LPA 16:0

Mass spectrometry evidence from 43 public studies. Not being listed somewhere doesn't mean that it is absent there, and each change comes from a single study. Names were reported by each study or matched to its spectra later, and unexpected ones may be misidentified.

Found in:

- blood plasma (Homo sapiens): 7 studies
- liver (Mus musculus): 7 studies
- blood serum (Homo sapiens): 5 studies
- blood serum (Mus musculus): 5 studies
- cecal contents (Mus musculus): 3 studies
- skeletal muscle (Mus musculus): 2 studies
- colon contents (Mus musculus): 2 studies
- cultured cells (Trypanosoma brucei brucei): 2 studies
- edible part (Allium cepa): 1 study
- edible part (Capsicum annuum): 1 study
- cultured cells (Cryptococcus neoformans): 1 study
- edible part (Daucus carota): 1 study
- edible part (Glycine max): 1 study
- blood serum (Homo sapiens with Plasmodium falciparum): 1 study
- saliva (Homo sapiens): 1 study
- feces (Homo sapiens): 1 study
- hippocampus (Homo sapiens): 1 study
- edible part (Lactuca sativa): 1 study
- liver (Macaca fascicularis): 1 study
- blood serum (Macaca fascicularis): 1 study
- hepatic portal vein serum (Macaca fascicularis): 1 study
- brown adipose tissue (Mus musculus): 1 study
- small intestine (Mus musculus): 1 study
- cecal contents (Mus musculus with Clostridioides difficile): 1 study
- cerebral cortex (Mus musculus): 1 study
- lung (Mus musculus): 1 study
- feces (Mus musculus): 1 study
- cecum (Mus musculus with Escherichia coli): 1 study
- cecum (Mus musculus): 1 study
- heart (Mus musculus): 1 study
- embryonic liver (Mus musculus): 1 study
- embryonic cerebrospinal fluid (Mus musculus): 1 study
- Neuro2A cells (Mus musculus): 1 study
- colon mucosa (Mus musculus): 1 study
- stomach contents (Mus musculus): 1 study
- proximal small intestine contents (Mus musculus): 1 study
- mid small intestine contents (Mus musculus): 1 study
- distal small intestine contents (Mus musculus): 1 study
- colon (Mus musculus): 1 study
- liver tumor (Mus musculus): 1 study
- blood plasma (Mus musculus): 1 study
- edible part (Ocimum basilicum): 1 study
- edible part (Phaseolus vulgaris): 1 study
- fruit (Phoenix dactylifera): 1 study
- right ventricle (Rattus norvegicus): 1 study
- kidney (Rattus norvegicus): 1 study
- blood plasma (Rattus norvegicus): 1 study
- edible part (Solanum lycopersicum): 1 study
- feces (microbial community with Homo sapiens): 1 study

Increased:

- 30 h after C. difficile challenge vs before challenge, in cecal content of cefoperazone-treated adult C57BL/6 mice: 4-fold (n=7)
- MMV688279 (0.5 µM, 5 h) vs DMSO, in cultured bloodstream-form Trypanosoma brucei brucei strain 427 cells: 2-fold (n=4)
- MMV689028 (0.5 µM, 5 h) vs DMSO, in cultured bloodstream-form Trypanosoma brucei brucei strain 427 cells: 3.7-fold (n=4)
- MMV689029 (0.5 µM, 5 h) vs DMSO, in cultured bloodstream-form Trypanosoma brucei brucei strain 427 cells: 3.4-fold (n=4)
- intermittent fasting vs ad libitum feeding, in wild-type mice, in liver of adult mice: 2.2-fold (n=4)
- TMEM120A expression vs mock vector, in mouse Neuro2A Piezo1-knockout cells transiently transfected with a plasmid: 3.6-fold (n=3)

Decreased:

- aged (112 weeks) vs young (8 weeks), in liver of male C57BL/6J mice: 2.5-fold (n=5)
- aged (112 weeks) vs young (8 weeks), in femoral muscle of male C57BL/6J mice: 1.7-fold (n=5)